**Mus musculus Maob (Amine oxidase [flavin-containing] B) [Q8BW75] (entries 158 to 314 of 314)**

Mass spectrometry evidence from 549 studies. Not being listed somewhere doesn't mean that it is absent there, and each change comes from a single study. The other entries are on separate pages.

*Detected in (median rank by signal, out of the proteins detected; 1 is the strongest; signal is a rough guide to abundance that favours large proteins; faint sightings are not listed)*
• spinal cord macrophages: #4400 of 8400 (1 study)
• head: #3700 of 5800 (1 study)
• B16 cells: #3800 of 5600 (1 study)
• spleen: #4700 of 8200 (6 studies, 2600 to 5700)
• bone marrow-derived macrophages: #5300 of 7800 (1 study)
• hippocampal graft (Homo sapiens with Mus musculus): #5300 of 7600 (1 study)

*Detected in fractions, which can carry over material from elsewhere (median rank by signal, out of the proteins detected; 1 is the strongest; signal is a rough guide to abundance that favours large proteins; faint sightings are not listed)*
• primary hepatocytes, insoluble fraction: #42 of 2200 (1 study)
• liver, cytoplasm: #120 of 6600 (1 study)
• lung, integral membranes: #82 of 2200 (1 study)
• intestine, integral membranes: #83 of 1900 (1 study)
• liver, nuclear extract: #160 of 6500 (1 study)
• liver, mitochondria: #96 of 1600 (9 studies, middle half 79 to 170)
• hippocampus, autophagic vesicles: #110 of 1800 (1 study)
• brain microvessels, microvascular fragments: #250 of 9100 (1 study)
• heart, integral membranes: #110 of 1100 (1 study)
• liver, membranes: #230 of 3500 (1 study)
• adipocytes, extracellular vesicles: #180 of 1800 (1 study)
• heart, membranes: #270 of 3800 (2 studies, 250 to 290)
• lung, soluble fraction: #200 of 1900 (1 study)
• striatum, synaptic mitochondria: #150 of 1000 (1 study)
• forebrain, integral membranes: #220 of 1900 (1 study)
• brown adipose tissue, mitochondria: #170 of 1100 (7 studies, 140 to 220)
• urinary bladder, integral membranes: #240 of 1800 (1 study)
• skeletal muscle, integral membranes: #180 of 1100 (1 study)
• heart, mitochondria: #210 of 1300 (8 studies, middle half 200 to 240)
• striatum synaptosomes, synaptosomes: #320 of 2500 (1 study)
• heart, decellularized extracellular matrix: #320 of 2600 (1 study)
• lung, nuclear extract: #540 of 7400 (1 study)
• striatum, synaptic membranes: #330 of 2700 (2 studies, 240 to 420)
• intestinal organoids, mitochondria: #330 of 2700 (1 study)
• lung, insoluble fraction: #290 of 2000 (1 study)
• cerebral cortex, synaptoneurosomes: #510 of 5500 (2 studies, 420 to 600)
• heart left ventricle, soluble fraction: #430 of 3800 (1 study)
• skeletal muscle, mitochondria: #240 of 1000 (1 study)
• brain, mitochondria: #360 of 2400 (3 studies, 210 to 540)
• hepatic stellate cells, membranes: #490 of 3900 (1 study)
• prefrontal cortex, synaptic membranes: #500 of 3100 (1 study)
• striatum, synaptosomes: #820 of 7800 (1 study)
• brain, membranes: #620 of 3900 (3 studies, 500 to 660)
• brain, extracellular vesicles: #500 of 2500 (2 studies, 340 to 650)
• hippocampus, synaptosomes: #650 of 4000 (4 studies, 360 to 870)
• brain, synaptosomes: #450 of 1800 (1 study)
• lung, extracellular vesicles: #540 of 2600 (1 study)
• inferior colliculus, synaptosome-enriched P2 fraction: #740 of 4700 (1 study)
• spleen, integral membranes: #510 of 2200 (1 study)
• synaptosomes: #590 of 3000 (1 study)
• cerebral cortex, synaptosomes: #980 of 8100 (1 study)
• hippocampus, P2 membrane fraction: #610 of 2900 (1 study)
• frontal cortex, synaptosomes: #620 of 2800 (1 study)
• brain, synaptic vesicles: #670 of 3100 (1 study)
• gonadal white adipocytes, culture medium: #1000 of 6900 (1 study)
• brain, synaptoneurosomes: #790 of 4300 (1 study)
• hippocampus, synaptic membranes: #710 of 2900 (1 study)
• gastrocnemius muscle, soluble fraction: #1100 of 4300 (1 study)
• small intestinal epithelial cells, membranes: #1500 of 6400 (1 study)

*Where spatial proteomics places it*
• mitochondrion: liver

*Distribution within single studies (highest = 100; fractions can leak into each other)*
• liver mitochondria 100, brown adipose tissue mitochondria 21, heart mitochondria 11, kidney mitochondria 1
• left atrium 100, right atrium 84, right ventricle 81, left ventricle 38
• liver 100, brain 55, kidney 24
• intestinal smooth muscle 100, intestinal villus 26, intestinal crypt (Paneth cell-enriched) 5
• lung 100, kidney 4
• microglia 100, BV-2 cells 32, cultured microglia 21
• liver 100, brain 29, kidney 16
• liver 100, heart 100, small intestine 82, large intestine 60, down to spleen 6
• dorsal spinal cord 100, sciatic nerve 59, paw skin 41, dorsal root ganglion 21
• septum 100, striatum 94, tectum 77, frontal cortex 59, down to cerebellum 46

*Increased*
• 4 weeks vs 1 week of age [brain of C57BL/6J mice]: 4.4x (n=9)
• 3 months vs 1 month old, wild type [crude synaptic vesicle fraction from brains of mice]: 1.7x (n=3)
• Mtch2 siRNA knockdown vs control siRNA [mitochondria isolated from immortalized mouse brown adipocytes differentiated in culture]: 1.5x (n=4)
• CYLD-deficient vs wild-type, day 3 of reprogramming [mouse embryonic fibroblasts and early iPSC colonies during reprogramming with Yamanaka factors]: 1.6x (n=3)
• aged (24 months) vs young (2 months) [decellularized extracellular matrix of heart tissue from mice]: 1.7x (n=3)
• alcohol-containing diet vs pair-fed control diet [laser-microdissected crypts of the ileum of adult C57BL mice]: 2.5x (n=7)
• differentiated enterocyte-like state (Wnt inhibition with IWP-2) vs crypt-like state (Wnt stimulation with CHIR99021) [mini-gut organoids grown from mouse Lgr5+ intestinal stem cells in Matrigel]: 26x (n=3)
• differentiated (Wnt inhibition, IWP-2) vs crypt-like (Wnt stimulation, CHIR99021) [mini-gut organoids grown in Matrigel from mouse Lgr5+ intestinal stem cells]: 27x (n=3)
• 4 weeks vs 1 week of age [kidney of C57BL/6J mice]: 1.9x (n=10)
• IMT vs vehicle, both on a high-fat diet [liver tissue of adult male C57BL/6N mice on a high-fat diet]: 1.6x (n=3)
• IMT vs vehicle, both on a chow diet [ultrapure mitochondria isolated from liver of adult male C57BL/6N mice on a chow diet]: 1.8x (n=3)
• IMT vs vehicle, both on a high-fat diet [ultrapure mitochondria isolated from liver of adult male C57BL/6N mice on a high-fat diet]: 1.5x (n=3)
• IgE, IL-4 and IL-33 vs untreated [cultured primary mouse mast cells]: 1.9x (n=4)
• 24 h 2D culture of primary hepatocytes vs whole liver [primary hepatocytes isolated from liver of adult male C57BL/6NTac mice and 2D-cultured vs liver of adult male C57BL/6NTac mice]: 2.2x (n=8)
• 14-week-old vs 4-week-old females [sciatic nerve of C57BL/6J mice]: 2x (n=3)
• human aromatase overexpression (AROM+) vs wild type [testis of 11-month-old male mice]: 3.3x (n=3)
• Mov10l1 conditional knockout vs littermate control [testes of adult mice]: 1.7x (n=5)

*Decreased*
• obese vs lean mice, ultracentrifugation-isolated AdEVs [adipocyte-derived extracellular vesicles from epididymal white adipose tissue of male C57BL/6J mice, isolated by ultracentrifugation]: 2.4x (n=4)
• obese vs lean mice, SEC-isolated AdEVs [adipocyte-derived extracellular vesicles from epididymal white adipose tissue of male C57BL/6J mice, isolated by size-exclusion chromatography]: 3.5x (n=4)
• high-fat diet vs regular chow diet, 6 months [aorta of Ldlr-deficient mice]: 1.8x (n=4)
• germline Ucp1 knockout vs wild type [brown adipose tissue of adult mice]: 1.4x (n=8)
• insulin glargine vs vehicle, in Atm knockout [cerebellum of adult mice]: 1.5x (n=3)
• DSS colitis vs untreated [FFPE colon tissue of mice]: 2.9x (n=3)
• wild-type C. rodentium-attached cells (6 dpi) vs uninfected [EpCAM+ colonic epithelial cells sorted from distal colon of C57BL/6 mice]: 2.3x (n=3)
• CRM12 C. rodentium-attached cells (6 dpi) vs uninfected [EpCAM+ colonic epithelial cells sorted from distal colon of C57BL/6 mice]: 1.9x (n=3)
• Hpb infection (day 14) vs naive, in control mice [duodenum of adult MCPT5WT x ST2f/f littermate control mice]: 2.1x (n=4)
• Hpb infection (day 14) vs naive, in mast cell ST2 cKO mice [duodenum of adult MCPT5Cre x ST2f/f mast cell ST2 conditional knockout mice]: 2x (n=4)
• XO vs XX wild type [female 1.8 XX mouse embryonic stem cells]: 2.6x (n=6)
• 8 weeks high-fat diet vs 8 weeks regular chow [epididymal visceral white adipose tissue of mice]: 4.1x (n=5)
• 4 weeks high-fat diet then 4 weeks chow vs 8 weeks regular chow [epididymal visceral white adipose tissue of mice]: 4.8x (n=5)
• muscle-specific Taz knockout vs wild type, both on high-fat control diet [gastrocnemius muscle of adult male mice]: 1.6x (n=5)
• muscle-specific Taz knockout vs wild type, both on high-fat diet with fish oil [gastrocnemius muscle of adult male mice]: 1.9x (n=4)
• COX10 knockout vs wild type [gastrocnemius muscle of adult male mice]: 1.8x (n=3)
• 72 h vs 0 h [mouse embryonic stem cell-derived gastruloids]: quantified only in 0 h (n=3)
• 96 h vs 0 h [mouse embryonic stem cell-derived gastruloids]: quantified only in 0 h (n=3)
• Bud23 knockout (Mck-Cre) vs Cre-negative littermate control [hearts of 26-day-old Bud23 fl/fl mice]: 1.8x (n=3)
• Ssbp1 knockout vs control [ultrapure mitochondria isolated from hearts of 17-week-old mice]: 1.3x (n=5)
• heterozygous Chchd10 mutant knock-in vs wild type [heart tissue of mice]: 1.9x (n=4)
• cardiac-specific Cox10 knockout vs wild type [heart of young mice]: 2.8x (n=5)
• Polrmt knockout vs control [Percoll-purified mitochondria from hearts of mice]: 2x (n=9)
• Tfam knockout vs control [Percoll-purified mitochondria from hearts of mice]: 2.4x (n=2)
• Mterf4 knockout vs control [Percoll-purified mitochondria from hearts of mice]: 1.7x (n=4)
• Lrpprc knockout vs control [Percoll-purified mitochondria from hearts of mice]: 2.6x (n=3)
• Barth syndrome model vs wild type, both given solvent [heart tissue of mice]: 11x (n=3)
• Rbm20-R636Q homozygous (DCM) vs wild type, both given PBS [hearts of mice]: 1.6x (n=4)
• desmin knock-out vs wild type [left ventricular cardiac tissue of six-month-old mice]: 1.5x (n=5)
• Rbm20 P635L knock-in vs wild type [NP-40 soluble fraction of left ventricles of 14-17 week old mice]: 1.9x (n=6)
• Rbm20 R636Q knock-in vs wild type [NP-40 soluble fraction of left ventricles of 14-17 week old mice]: 2.3x (n=6)
• cardiomyocyte Rhot1/2 knockout vs control, at 4 weeks of age [left ventricular heart tissue of mice with cardiomyocyte-selective Rhot1/2 deletion or controls]: 1.7x (n=6)
• high-fat diet-induced obesity vs chow-fed control [inguinal white adipose tissue of adult male C57BL/6J mice]: 1.8x (n=5)
• wild-type Citrobacter rodentium infection vs uninfected [intestinal epithelial cells isolated from the colon of mice]: 2.4x (n=2)
• SEKI melanoma xenograft cachexia vs tumour-free controls, females [liver of BALB/c nude mice]: 1.4x (n=2)
• advanced NASH (fibrotic) vs normal [liver of mice]: 1.5x (n=8)
• hepatocyte-specific Atg7 knockout vs control [cytoplasmic fraction of livers from 3-month-old C57BL/6 mice]: 2.5x
• hepatocyte Atg7 knockout with p62 S351A vs control [cytoplasmic fraction of livers from 3-month-old C57BL/6 mice]: 2.4x
• bleomycin vs saline, in Vcan heterozygous mice [lung tissue of mice]: 2.4x (n=3)
• bleomycin (21 days) vs PBS, in wild type [lung of adult C57BL/6J mice]: 1.5x (n=3)
• lean-mouse adipocyte EVs (ultracentrifugation) vs vehicle [SILAC heavy-labelled mouse MIN6 insulinoma cells]: 1.7x (n=4)
• obese-mouse adipocyte EVs (ultracentrifugation) vs vehicle [SILAC heavy-labelled mouse MIN6 insulinoma cells]: 1.7x (n=4)
• beta-cell Vps41 knockout vs floxed control [pancreatic islets of female mice]: 3.2x (n=3)
• Pkp2 conditional knockout vs control [right ventricle of mice]: 1.5x (n=5)
• zygotene vs leptotene spermatocytes [sorted male germ cells from mouse testis]: 4.2x (n=3)
• early diplotene vs late pachytene spermatocytes [sorted male germ cells from mouse testis]: 15x (n=3)
• smooth muscle-specific LRP1 knockout vs wild type [superior mesenteric artery of 14-week-old mice]: 3.7x (n=4)
• high-fat diet vs control diet [visceral white adipose tissue of adult male C57BL/6 mice]: 2.8x (n=6)
• high-fat diet in low responders vs control diet [visceral white adipose tissue of adult male C57BL/6 mice]: 2.1x (n=6)

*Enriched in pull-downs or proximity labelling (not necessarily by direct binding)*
• TRF2 ChIP vs IgG ChIP [ChIP pull-downs of crosslinked chromatin from mouse liver]: 3.4x (n=4)
• B2 SINE 5' fragment RNA pull-down vs biotin-only pull-down [sciatic nerve axoplasm of mice, pulled down with biotinylated RNA]: 2.9x (n=3)
• B2 SINE 3' fragment RNA pull-down vs biotin-only pull-down [sciatic nerve axoplasm of mice, pulled down with biotinylated RNA]: 2.5x (n=3)

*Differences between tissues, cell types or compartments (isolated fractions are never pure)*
• brain capillary fraction vs whole brain lysate [Mus musculus]: 2x higher (n=4)
• isolated brain endothelial cells vs full brain tissue [Mus musculus]: 3.4x higher (n=4)
• cerebellum vs hippocampus, males [Mus musculus synaptic membranes]: 2.2x lower (n=4)
• dorsal spinal cord vs dorsal root ganglia [Mus musculus]: 4.9x higher (n=6)
• heart vs brown adipose tissue [Mus musculus mitochondria]: 1.7x lower (n=5)
• crypt region (Paneth cell-enriched) vs villi [laser-capture microdissected regions of mouse small intestine]: 4.8x lower (n=3)
• crypt region (Paneth cell-enriched) vs smooth muscle [laser-capture microdissected regions of mouse small intestine]: 18x lower (n=3)
• kidney vs liver [Mus musculus mitochondria]: 170x lower (n=5)
• kidney vs brain [Mus musculus]: 2.3x lower (n=2)
• kidney vs brain [Mus musculus]: 1.8x lower (n=2)
• kidney vs liver, ZT4 [Mus musculus nuclear extract]: 64x lower (n=3)
• kidney vs liver, ZT7 [Mus musculus nuclear extract]: 47x lower (n=3)
• kidney vs liver, ZT10 [Mus musculus nuclear extract]: 23x lower (n=3)
• left atrium vs left ventricle [heart tissue of mice]: 2.6x higher (n=3)
• Lgr5-high cells vs Lgr5-low cells [Mus musculus]: 2.1x lower (n=12)
• liver vs heart [Mus musculus mitochondria]: 8.1x higher (n=5)
• liver vs brain [Mus musculus]: 1.8x higher (n=2)
• liver vs brain [Mus musculus]: 3.4x higher (n=2)
• lung vs kidney [Mus musculus]: 19x higher (n=3)
• lung vs liver [Mus musculus membranes]: 1.8x lower (n=3)
• nucleus vs cytosol [mouse neural stem cells]: 1.8x higher (n=4)
• sorted mast cells vs total peritoneal exudate cells [Mus musculus]: 49x higher (n=6)